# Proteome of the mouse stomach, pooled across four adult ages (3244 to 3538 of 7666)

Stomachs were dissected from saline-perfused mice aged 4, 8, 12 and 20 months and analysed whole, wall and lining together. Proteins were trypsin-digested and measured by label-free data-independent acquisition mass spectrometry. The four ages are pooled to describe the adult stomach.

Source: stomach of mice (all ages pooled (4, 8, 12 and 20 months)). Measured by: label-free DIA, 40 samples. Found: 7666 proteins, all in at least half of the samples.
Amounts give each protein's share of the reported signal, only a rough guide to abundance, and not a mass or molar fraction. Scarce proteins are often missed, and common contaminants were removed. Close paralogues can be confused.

Alg2 (Alpha-1,3/1,6-mannosyltransferase ALG2) [Q9DBE8]: 22 ppm; Nop2 (28S rRNA (cytosine-C(5))-methyltransferase) [Q922K7]: 22 ppm; Aass (Alpha-aminoadipic semialdehyde synthase, mitochondrial) [Q99K67]: 22 ppm; Dhfr (Dihydrofolate reductase) [P00375]: 21 ppm; Srsf9 (Serine/arginine-rich splicing factor 9) [Q9D0B0]: 21 ppm; Mrtfb (Myocardin-related transcription factor B) [P59759]: 21 ppm; Inppl1 (Phosphatidylinositol 3,4,5-trisphosphate 5-phosphatase 2) [Q6P549]: 21 ppm; Eif2b5 (Translation initiation factor eIF2B subunit epsilon) [Q8CHW4]: 21 ppm.
Dock8 (Dedicator of cytokinesis protein 8) [Q8C147]: 21 ppm; Fam20b (Glycosaminoglycan xylosylkinase) [Q8VCS3]: 21 ppm; Mrpl41 (Large ribosomal subunit protein mL41) [Q9CQN7]: 21 ppm; Ano10 (Anoctamin-10) [Q8BH79]: 21 ppm; Osbpl1a (Oxysterol-binding protein-related protein 1) [Q91XL9]: 21 ppm; Fndc3a (Fibronectin type-III domain-containing protein 3A) [Q8BX90]: 21 ppm; Lsr (Lipolysis-stimulated lipoprotein receptor) [Q99KG5]: 21 ppm; Xpo5 (Exportin-5) [Q924C1]: 21 ppm.
Trappc11 (Trafficking protein particle complex subunit 11) [B2RXC1]: 21 ppm; Tle3 (Transducin-like enhancer protein 3) [Q08122]: 21 ppm; Dhrs7b (Dehydrogenase/reductase SDR family member 7B) [Q99J47]: 21 ppm; Pelo (Protein pelota homolog) [Q80X73]: 21 ppm; Chchd1 (Small ribosomal subunit protein mS37) [Q9CQA6]: 21 ppm; Mcrip1 (Mapk-regulated corepressor-interacting protein 1) [Q3UGS4]: 21 ppm; Limd1 (LIM domain-containing protein 1) [Q9QXD8]: 21 ppm; Sf3b6 (Splicing factor 3B subunit 6) [P59708]: 21 ppm.
Rasa1 (RAS p21 protein activator 1) [E9PYG6]: 21 ppm; Nudt3 (Diphosphoinositol polyphosphate phosphohydrolase 1) [Q9JI46]: 21 ppm; Tmprss4 (Transmembrane protease serine 4) [Q8VCA5]: 21 ppm; Sart1 (U4/U6.U5 tri-snRNP-associated protein 1) [Q9Z315]: 21 ppm; Stx17 (Syntaxin-17) [Q9D0I4]: 21 ppm; Brcc3 (Lys-63-specific deubiquitinase BRCC36) [P46737]: 21 ppm; Mrps7 (Small ribosomal subunit protein uS7m) [Q80X85]: 21 ppm; Rap1gap2 (Rap1 GTPase-activating protein 2) [Q5SVL6]: 21 ppm.
Rab23 (Ras-related protein Rab-23) [P35288]: 21 ppm; Map2k3 (Dual specificity mitogen-activated protein kinase kinase 3) [O09110]: 21 ppm; Commd9 (COMM domain-containing protein 9) [Q8K2Q0]: 21 ppm; Mboat7 (Membrane-bound acylglycerophosphatidylinositol O-acyltransferase MBOAT7) [Q8CHK3]: 21 ppm; Cyp2f2 (Cytochrome P450 2F2) [P33267]: 21 ppm; Igtp (Immunity-related GTPase family M protein 3) [Q9DCE9]: 21 ppm; Nup153 (Nuclear pore complex protein Nup153) [E9Q3G8]: 21 ppm; Praf2 (PRA1 family protein 2) [Q9JIG8]: 21 ppm.
Pml (Protein PML) [Q60953]: 21 ppm; Prkdc (DNA-dependent protein kinase catalytic subunit) [P97313]: 21 ppm; Lin52 (Protein lin-52 homolog) [Q8CD94]: 21 ppm; Rusf1 (RUS family member 1) [Q91W34]: 21 ppm; Card19 (Caspase recruitment domain-containing protein 19) [Q9D1I2]: 21 ppm; Atpaf2 (ATP synthase mitochondrial F1 complex assembly factor 2) [Q91YY4]: 21 ppm; Rnf213 (E3 ubiquitin-protein ligase RNF213) [E9Q555]: 21 ppm; Arfgef3 (Brefeldin A-inhibited guanine nucleotide-exchange protein 3) [Q3UGY8]: 21 ppm.
Afg3l1 (Mitochondrial inner membrane m-AAA protease component AFG3L1) [Q920A7]: 21 ppm; Ago1 (Protein argonaute-1) [Q8CJG1]: 21 ppm; Agfg1 (Arf-GAP domain and FG repeat-containing protein 1) [Q8K2K6]: 21 ppm; Mrps35 (Small ribosomal subunit protein mS35) [Q8BJZ4]: 21 ppm; Serinc3 (Serine incorporator 3) [Q9QZI9]: 21 ppm; Agpat2 (1-acyl-sn-glycerol-3-phosphate acyltransferase beta) [Q8K3K7]: 21 ppm; Atp8a1 (Phospholipid-transporting ATPase IA) [P70704]: 21 ppm; Bad (Bcl2-associated agonist of cell death) [Q61337]: 21 ppm.
Smap2 (Stromal membrane-associated protein 2) [Q7TN29]: 21 ppm; Rsl1d1 (Ribosomal L1 domain-containing protein 1) [Q8BVY0]: 21 ppm; Setd7 (Histone-lysine N-methyltransferase SETD7) [Q8VHL1]: 21 ppm; Plin1 (Perilipin-1) [Q8CGN5]: 21 ppm; Slc44a3 (Choline transporter-like protein 3) [Q921V7]: 21 ppm; Palm (Paralemmin-1) [Q9Z0P4]: 21 ppm; Cnot9 (CCR4-NOT transcription complex subunit 9) [Q9JKY0]: 21 ppm; Abhd10 (Palmitoyl-protein thioesterase ABHD10, mitochondrial) [Q6PE15]: 21 ppm.
Eps15l1 (Epidermal growth factor receptor substrate 15-like 1) [Q60902]: 21 ppm; Mmab (Corrinoid adenosyltransferase MMAB) [Q9D273]: 21 ppm; Slc30a1 (Proton-coupled zinc antiporter SLC30A1) [Q60738]: 21 ppm; Sod3 (Extracellular superoxide dismutase [Cu-Zn]) [O09164]: 21 ppm; Clasp1 (CLIP-associating protein 1) [Q80TV8]: 21 ppm; Gja1 (Gap junction alpha-1 protein) [P23242]: 21 ppm; Fuca1 (Tissue alpha-L-fucosidase) [Q99LJ1]: 21 ppm; Cyp4f39 (Cytochrome P450, family 4, subfamily f, polypeptide 39) [Q8BGU0]: 21 ppm.
Prune1 (Exopolyphosphatase PRUNE1) [Q8BIW1]: 21 ppm; Acot1 (Acyl-coenzyme A thioesterase 1) [O55137]: 21 ppm; Ag2 (Uncharacterized protein C11orf96 homolog) [Q3UPL5]: 21 ppm; Creb1 (Cyclic AMP-responsive element-binding protein 1) [Q01147]: 21 ppm; Alg11 (GDP-Man:Man(3)GlcNAc(2)-PP-Dol alpha-1,2-mannosyltransferase) [Q3TZM9]: 21 ppm; Gk (Glycerol kinase) [Q64516]: 21 ppm; Osbpl2 (Oxysterol-binding protein-related protein 2) [Q8BX94]: 21 ppm; Scgn (Secretagogin) [Q91WD9]: 21 ppm.
Thoc3 (THO complex subunit 3) [Q8VE80]: 21 ppm; Atl2 (Atlastin-2) [Q6PA06]: 21 ppm; Sart3 (Spliceosome associated factor 3, U4/U6 recycling protein) [Q9JLI8]: 21 ppm; Wdr13 (WD repeat-containing protein 13) [Q91V09]: 21 ppm; Mrpl50 (Large ribosomal subunit protein mL50) [Q8VDT9]: 21 ppm; Pkp1 (Plakophilin-1) [P97350]: 21 ppm; Atp6v1c1 (V-type proton ATPase subunit C 1) [Q9Z1G3]: 21 ppm; Aldh3b1 (Aldehyde dehydrogenase family 3 member B1) [Q80VQ0]: 21 ppm.
Terf2ip (Telomeric repeat-binding factor 2-interacting protein 1) [Q91VL8]: 21 ppm; Mrpl23 (Large ribosomal subunit protein uL23m) [O35972]: 21 ppm; Mrps33 (Small ribosomal subunit protein mS33) [Q9D2R8]: 21 ppm; Hsd11b1 (11-beta-hydroxysteroid dehydrogenase 1) [P50172]: 21 ppm; Ints2 (Integrator complex subunit 2) [Q80UK8]: 21 ppm; Pbx1 (Pre-B-cell leukemia transcription factor 1) [P41778]: 21 ppm; Ube2h (Ubiquitin-conjugating enzyme E2 H) [P62257]: 21 ppm; Prpf6 (Pre-mRNA-processing factor 6) [Q91YR7]: 21 ppm.
Slc44a4 (Choline transporter-like protein 4) [Q91VA1]: 20 ppm; Mcrip2 (MAPK regulated corepressor interacting protein 2) [Q9CQB2]: 20 ppm; Bcs1l (Mitochondrial chaperone BCS1) [Q9CZP5]: 20 ppm; Fibp (Acidic fibroblast growth factor intracellular-binding protein) [Q9JI19]: 20 ppm; Triap1 (TP53-regulated inhibitor of apoptosis 1) [Q9D8Z2]: 20 ppm; Ifi47 (GTP-binding protein) [Q61635]: 20 ppm; Procr (Endothelial protein C receptor) [Q64695]: 20 ppm; Wdr11 (WD repeat-containing protein 11) [Q8K1X1]: 20 ppm.
Bud31 (Protein BUD31 homolog) [Q6PGH1]: 20 ppm; A4gnt (Alpha-1,4-N-acetylglucosaminyltransferase) [Q14BT6]: 20 ppm; Igkv17-121 (Immunoglobulin kappa variable 17-127) [A0A075B5J9]: 20 ppm; Gtpbp4 (GTP-binding protein 4) [Q99ME9]: 20 ppm; Unc119b (Protein unc-119 homolog B) [Q8C4B4]: 20 ppm; Plaat3 (Phospholipase A and acyltransferase 3) [Q8R3U1]: 20 ppm; Golga7 (Golgin subfamily A member 7) [Q91W53]: 20 ppm; Fcsk (L-fucose kinase) [Q7TMC8]: 20 ppm.
Rcor1 (REST corepressor 1) [Q8CFE3]: 20 ppm; Cmtr1 (Cap-specific mRNA (nucleoside-2'-O-)-methyltransferase 1) [Q9DBC3]: 20 ppm; Stard5 (StAR-related lipid transfer protein 5) [Q9EPQ7]: 20 ppm; Fcgbp (Fc fragment of IgG-binding protein) [E9Q9C6]: 20 ppm; Spag9 (C-Jun-amino-terminal kinase-interacting protein 4) [Q58A65]: 20 ppm; Pi4ka (Phosphatidylinositol 4-kinase alpha) [E9Q3L2]: 20 ppm; Afm (Afamin) [O89020]: 20 ppm; Abcc1 (Multidrug resistance-associated protein 1) [O35379]: 20 ppm.
Nat2 (Arylamine N-acetyltransferase 2) [P50295]: 20 ppm; Abcf3 (ATP-binding cassette sub-family F member 3) [Q8K268]: 20 ppm; Golga4 (Golgin subfamily A member 4) [Q91VW5]: 20 ppm; Cyth2 (Cytohesin-2) [P63034]: 20 ppm; Gpx8 (Probable glutathione peroxidase 8) [Q9D7B7]: 20 ppm; Ccdc93 (Coiled-coil domain-containing protein 93) [Q7TQK5]: 20 ppm; Itprid2 (Protein ITPRID2) [Q922B9]: 20 ppm; Nup205 (Nucleoporin 205) [A0A0J9YUD5]: 20 ppm.
App (Amyloid-beta precursor protein) [P12023]: 20 ppm; Dhx32 (Putative pre-mRNA-splicing factor ATP-dependent RNA helicase DHX32) [Q8BZS9]: 20 ppm; Gorasp1 (Golgi reassembly-stacking protein 1) [Q91X51]: 20 ppm; Dop1b (Protein DOP1B) [Q3UHQ6]: 20 ppm; Ddc (Aromatic-L-amino-acid decarboxylase) [O88533]: 20 ppm; Slc7a1 (High affinity cationic amino acid transporter 1) [Q09143]: 20 ppm; Mrpl16 (Large ribosomal subunit protein uL16m) [Q99N93]: 20 ppm; Emc10 (ER membrane protein complex subunit 10) [Q3TAS6]: 20 ppm.
Gak (Cyclin-G-associated kinase) [Q99KY4]: 20 ppm; Sycn (Syncollin) [Q8VCK7]: 20 ppm; Cnot2 (CCR4-NOT transcription complex subunit 2) [Q8C5L3]: 20 ppm; Iigp1 (Interferon-inducible GTPase 1) [Q9QZ85]: 20 ppm; Gnpnat1 (Glucosamine 6-phosphate N-acetyltransferase) [Q9JK38]: 20 ppm; Nudt2 (Bis(5'-nucleosyl)-tetraphosphatase [asymmetrical]) [P56380]: 20 ppm; Nup155 (Nuclear pore complex protein Nup155) [Q99P88]: 20 ppm; Nup210 (Nuclear pore membrane glycoprotein 210) [Q9QY81]: 20 ppm.
Prpsap2 (Phosphoribosyl pyrophosphate synthase-associated protein 2) [Q8R574]: 20 ppm; Uqcc2 (Ubiquinol-cytochrome c reductase complex assembly factor 2) [Q9CQY6]: 20 ppm; Hdac6 (Protein deacetylase HDAC6) [Q9Z2V5]: 20 ppm; L1cam (Neural cell adhesion molecule L1) [P11627]: 20 ppm; Erc1 (ELKS/Rab6-interacting/CAST family member 1) [Q99MI1]: 20 ppm; Ncstn (Nicastrin) [P57716]: 20 ppm; Stambp (STAM-binding protein) [Q9CQ26]: 20 ppm; Dnajb2 (DnaJ homolog subfamily B member 2) [Q9QYI5]: 20 ppm.
Prpf40a (Pre-mRNA-processing factor 40 homolog A) [Q9R1C7]: 20 ppm; Rheb (GTP-binding protein Rheb) [Q921J2]: 20 ppm; Kif1c (Kinesin-like protein KIF1C) [O35071]: 20 ppm; Sltm (SAFB-like transcription modulator) [Q8CH25]: 20 ppm; Cuedc2 (CUE domain-containing protein 2) [Q9CXX9]: 20 ppm; Psmb10 (Proteasome subunit beta type-10) [O35955]: 20 ppm; Rabep2 (Rab GTPase-binding effector protein 2) [Q91WG2]: 20 ppm; Prkcb (Protein kinase C beta type) [P68404]: 20 ppm.
Gnb4 (Guanine nucleotide-binding protein subunit beta-4) [P29387]: 20 ppm; Colgalt1 (Procollagen galactosyltransferase 1) [Q8K297]: 20 ppm; Babam1 (BRISC and BRCA1-A complex member 1) [Q3UI43]: 20 ppm; Smarca4 (SWI/SNF-related matrix-associated actin-dependent regulator of chromatin subfamily A member 4) [Q3TKT4]: 20 ppm; Ciao2a (Cytosolic iron-sulfur assembly component 2A) [Q9DCL2]: 20 ppm; Vps28 (Vacuolar protein sorting-associated protein 28 homolog) [Q9D1C8]: 20 ppm; Ssu72 (RNA polymerase II subunit A C-terminal domain phosphatase SSU72) [Q9CY97]: 20 ppm; Ubxn4 (UBX domain-containing protein 4) [Q8VCH8]: 20 ppm.
Pdpr (Pyruvate dehydrogenase phosphatase regulatory subunit, mitochondrial) [Q7TSQ8]: 20 ppm; Prpf39 (Pre-mRNA-processing factor 39) [Q8K2Z2]: 20 ppm; Cmc1 (COX assembly mitochondrial protein homolog) [Q9CPZ8]: 20 ppm; Itgam (Integrin alpha-M) [P05555]: 20 ppm; Nudt16 (U8 snoRNA-decapping enzyme) [Q6P3D0]: 20 ppm; Tsr1 (Pre-rRNA-processing protein TSR1 homolog) [Q5SWD9]: 20 ppm; Manba (Beta-mannosidase) [Q8K2I4]: 20 ppm; Vps51 (Vacuolar protein sorting-associated protein 51 homolog) [Q3UVL4]: 20 ppm.
Exoc5 (Exocyst complex component 5) [Q3TPX4]: 20 ppm; Nubp1 (Cytosolic Fe-S cluster assembly factor NUBP1) [Q9R060]: 20 ppm; Kcnma1 (Calcium-activated potassium channel subunit alpha-1) [Q08460]: 20 ppm; Ngly1 (Peptide-N(4)-(N-acetyl-beta-glucosaminyl)asparagine amidase) [Q9JI78]: 20 ppm; Luzp1 (Leucine zipper protein 1) [Q8R4U7]: 20 ppm; Fabp1 (Fatty acid-binding protein, liver) [P12710]: 20 ppm; Trappc2 (Trafficking protein particle complex subunit 2) [Q9CQP2]: 19 ppm; Smarce1 (SWI/SNF-related matrix-associated actin-dependent regulator of chromatin subfamily E member 1) [O54941]: 19 ppm.
Fyco1 (FYVE and coiled-coil domain-containing protein 1) [Q8VDC1]: 19 ppm; Fip1l1 (Pre-mRNA 3'-end-processing factor FIP1) [Q9D824]: 19 ppm; Wdr77 (Methylosome protein WDR77) [Q99J09]: 19 ppm; Igf2r (Cation-independent mannose-6-phosphate receptor) [Q07113]: 19 ppm; Syn1 (Synapsin-1) [O88935]: 19 ppm; Slc7a8 (Large neutral amino acids transporter small subunit 2) [Q9QXW9]: 19 ppm; Ap1g2 (AP-1 complex subunit gamma-like 2) [O88512]: 19 ppm; Tcof1 (Treacle protein) [O08784]: 19 ppm.
Fut2 (Galactoside alpha-(1,2)-fucosyltransferase 2) [Q9JL27]: 19 ppm; Lnpep (Leucyl-cystinyl aminopeptidase) [Q8C129]: 19 ppm; Xirp2 (Xin actin-binding repeat-containing protein 2) [Q4U4S6]: 19 ppm; Pawr (PRKC apoptosis WT1 regulator protein) [Q925B0]: 19 ppm; Grem1 (Gremlin-1) [O70326]: 19 ppm; Arr3 (Arrestin-C) [Q9EQP6]: 19 ppm; Mfsd4a (Major facilitator superfamily domain-containing protein 4A) [Q6PDC8]: 19 ppm; Gsdmc (Gasdermin-C) [Q99NB5]: 19 ppm.
Epn1 (Epsin-1) [Q80VP1]: 19 ppm; Mad1l1 (Mitotic spindle assembly checkpoint protein MAD1) [Q9WTX8]: 19 ppm; Tspan15 (Tetraspanin-15) [F7BWT7]: 19 ppm; Ckap5 (Cytoskeleton-associated protein 5) [A2AGT5]: 19 ppm; Zcchc8 (Zinc finger CCHC domain-containing protein 8) [Q9CYA6]: 19 ppm; Emc3 (ER membrane protein complex subunit 3) [Q99KI3]: 19 ppm; Mrps25 (Small ribosomal subunit protein mS25) [Q9D125]: 19 ppm; Larp4 (La-related protein 4) [Q8BWW4]: 19 ppm.
Cog2 (Conserved oligomeric Golgi complex subunit 2) [Q921L5]: 19 ppm; Skt (Sickle tail protein) [A2AQ25]: 19 ppm; Oas1a (2'-5'-oligoadenylate synthase 1A) [P11928]: 19 ppm; Thoc1 (THO complex subunit 1) [Q8R3N6]: 19 ppm; Gspt2 (Eukaryotic peptide chain release factor GTP-binding subunit ERF3B) [Q149F3]: 19 ppm; Lamtor3 (Ragulator complex protein LAMTOR3) [O88653]: 19 ppm; Dnajb12 (DnaJ homolog subfamily B member 12) [Q9QYI4]: 19 ppm; Dnajc7 (DnaJ homolog subfamily C member 7) [Q9QYI3]: 19 ppm.
Cpsf3 (Cleavage and polyadenylation specificity factor subunit 3) [Q9QXK7]: 19 ppm; Acbd5 (Acyl-CoA-binding domain-containing protein 5) [Q5XG73]: 19 ppm; Triobp (TRIO and F-actin-binding protein) [Q99KW3]: 19 ppm; Cul4a (Cullin-4A) [Q3TCH7]: 19 ppm; Arfgap1 (ADP-ribosylation factor GTPase-activating protein 1) [Q9EPJ9]: 19 ppm; Tmx4 (Thioredoxin-related transmembrane protein 4) [Q8C0L0]: 19 ppm; Eno2 (Gamma-enolase) [P17183]: 19 ppm; Tkfc (Triokinase/FMN cyclase) [Q8VC30]: 19 ppm.
Exosc7 (Exosome complex exonuclease RRP42) [Q9D0M0]: 19 ppm; Myo5c (Myosin VC) [E9Q1F5]: 19 ppm; Ogt (UDP-N-acetylglucosamine--peptide N-acetylglucosaminyltransferase 110 kDa subunit) [Q8CGY8]: 19 ppm; Entpd5 (Ectonucleoside triphosphate diphosphohydrolase 5) [Q9WUZ9]: 19 ppm; Lzic (Protein LZIC) [Q8K3C3]: 19 ppm; Cyp20a1 (Cytochrome P450 20A1) [Q8BKE6]: 19 ppm; Hacl1 (2-hydroxyacyl-CoA lyase 1) [Q9QXE0]: 19 ppm; Psph (Phosphoserine phosphatase) [Q99LS3]: 19 ppm.
Stx18 (Syntaxin-18) [Q8VDS8]: 19 ppm; Smpdl3a (Cyclic GMP-AMP phosphodiesterase SMPDL3A) [P70158]: 19 ppm; Oxsm (3-oxoacyl-[acyl-carrier-protein] synthase, mitochondrial) [Q9D404]: 19 ppm; Lyve1 (Lymphatic vessel endothelial hyaluronic acid receptor 1) [Q8BHC0]: 19 ppm; Cd38 (ADP-ribosyl cyclase/cyclic ADP-ribose hydrolase 1) [P56528]: 19 ppm; Armc8 (Armadillo repeat-containing protein 8) [Q9DBR3]: 19 ppm; Aldoc (Fructose-bisphosphate aldolase C) [P05063]: 19 ppm; Oxa1l (Mitochondrial inner membrane protein OXA1L) [Q8BGA9]: 19 ppm.
D3Ertd751e (UPF0462 protein C4orf33 homolog) [Q8BGN2]: 19 ppm; Tsr2 (Pre-rRNA-processing protein TSR2 homolog) [Q8C8T8]: 19 ppm; Mrps23 (Small ribosomal subunit protein mS23) [Q8VE22]: 19 ppm; Ndufaf2 (NADH dehydrogenase [ubiquinone] 1 alpha subcomplex assembly factor 2) [Q59J78]: 19 ppm; Tmem256 (Transmembrane protein 256) [Q5F285]: 19 ppm; Thyn1 (Thymocyte nuclear protein 1) [Q91YJ3]: 19 ppm; Inpp4a (Inositol polyphosphate-4-phosphatase type I A) [Q9EPW0]: 19 ppm; Itga9 (Integrin alpha-9) [B8JK39]: 19 ppm.
Emb (Embigin) [P21995]: 19 ppm; Smarcd2 (SWI/SNF-related matrix-associated actin-dependent regulator of chromatin subfamily D member 2) [Q99JR8]: 19 ppm; Dst (Dystonin) [Q91ZU6]: 19 ppm; Rragc (Ras-related GTP-binding protein C) [Q99K70]: 19 ppm; Mrps18b (Small ribosomal subunit protein mS40) [Q99N84]: 19 ppm; Hmbs (Porphobilinogen deaminase) [P22907]: 19 ppm; Rab3gap1 (Rab3 GTPase-activating protein catalytic subunit) [Q80UJ7]: 19 ppm; Acp2 (Lysosomal acid phosphatase) [P24638]: 19 ppm.
Gcnt3 (Beta-1,3-galactosyl-O-glycosyl-glycoprotein beta-1,6-N-acetylglucosaminyltransferase 3) [Q5JCT0]: 19 ppm; Galnt12 (Polypeptide N-acetylgalactosaminyltransferase 12) [Q8BGT9]: 19 ppm; Ptprc (Receptor-type tyrosine-protein phosphatase C) [P06800]: 19 ppm; Pycr1 (Pyrroline-5-carboxylate reductase 1, mitochondrial) [Q922W5]: 19 ppm; Polr2h (DNA-directed RNA polymerases I, II, and III subunit RPABC3) [Q923G2]: 19 ppm; Ampd3 (AMP deaminase 3) [O08739]: 19 ppm; Slain2 (SLAIN motif-containing protein 2) [Q8CI08]: 19 ppm; Ubr5 (E3 ubiquitin-protein ligase UBR5) [Q80TP3]: 19 ppm.
Igf1r (Insulin-like growth factor 1 receptor) [Q60751]: 19 ppm; Myo1e (Unconventional myosin-Ie) [E9Q634]: 19 ppm; Tex264 (Testis-expressed protein 264 homolog) [E9Q137]: 19 ppm; Stx8 (Syntaxin-8) [O88983]: 19 ppm; Naa25 (N-alpha-acetyltransferase 25, NatB auxiliary subunit) [Q8BWZ3]: 19 ppm; Nub1 (NEDD8 ultimate buster 1) [P54729]: 19 ppm; Scfd2 (Sec1 family domain-containing protein 2) [Q8BTY8]: 19 ppm; Dnah11 (Dynein, axonemal, heavy chain 11) [E9Q7N9]: 19 ppm.
Efr3a (Protein EFR3 homolog A) [Q8BG67]: 19 ppm; Ptk2 (Focal adhesion kinase 1) [P34152]: 19 ppm; Enpep (Glutamyl aminopeptidase) [P16406]: 19 ppm; Steap3 (Metalloreductase STEAP3) [Q8CI59]: 19 ppm; Snap47 (Synaptosomal-associated protein 47) [Q8R570]: 19 ppm; Arhgap22 (Rho GTPase-activating protein 22) [Q8BL80]: 19 ppm; Mrps6 (Small ribosomal subunit protein bS6m) [P58064]: 19 ppm; Usp47 (Ubiquitin carboxyl-terminal hydrolase 47) [Q8BY87]: 19 ppm.
Prkag1 (5'-AMP-activated protein kinase subunit gamma-1) [O54950]: 19 ppm; Akt1s1 (Proline-rich AKT1 substrate 1) [Q9D1F4]: 19 ppm; Kdsr (3-ketodihydrosphingosine reductase) [Q6GV12]: 19 ppm; Pecr (Peroxisomal trans-2-enoyl-CoA reductase) [Q99MZ7]: 19 ppm; Pnn (Pinin) [O35691]: 19 ppm; Pin4 (Peptidyl-prolyl cis-trans isomerase NIMA-interacting 4) [Q9CWW6]: 19 ppm; Prdm2 (PR domain-containing 2, with ZNF domain) [A2A7B5]: 19 ppm; Ncor1 (Nuclear receptor corepressor 1) [Q60974]: 19 ppm.
Polr2i (DNA-directed RNA polymerase II subunit RPB9) [P60898]: 19 ppm; Lhpp (Phospholysine phosphohistidine inorganic pyrophosphate phosphatase) [Q9D7I5]: 19 ppm; Sco2 (Protein SCO2 homolog, mitochondrial) [Q8VCL2]: 19 ppm; Chmp6 (Charged multivesicular body protein 6) [P0C0A3]: 18 ppm; Arglu1 (Arginine and glutamate-rich protein 1) [Q3UL36]: 18 ppm; Nrbp2 (Nuclear receptor-binding protein 2) [Q91V36]: 18 ppm; Mta3 (Metastasis-associated protein MTA3) [Q924K8]: 18 ppm.